TGGT1_202500 (GAPM1a), Toxoplasma gondii

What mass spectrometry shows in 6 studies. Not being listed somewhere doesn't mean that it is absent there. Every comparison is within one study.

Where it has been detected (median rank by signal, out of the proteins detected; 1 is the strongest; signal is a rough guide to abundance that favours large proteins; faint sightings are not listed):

  cultured cells [#440 of 2600 (1 study)]
  tachyzoites [#810 of 4400 (3 studies, 580 to 1500)]

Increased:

  1% oxygen vs 21% oxygen, in parasites with RNA-binding-deficient TgPRO mutant, in Toxoplasma gondii tachyzoites (RH dKU80 background) complemented with TgPRO, grown in human fibroblasts and isolated: 1.3x (n=3)

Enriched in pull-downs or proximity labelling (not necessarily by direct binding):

  TgTEP-TurboID vs wild type, 30 min biotin, in streptavidin pull-downs of biotinylated proteins from Toxoplasma gondii RH tachyzoites: 50x (n=3)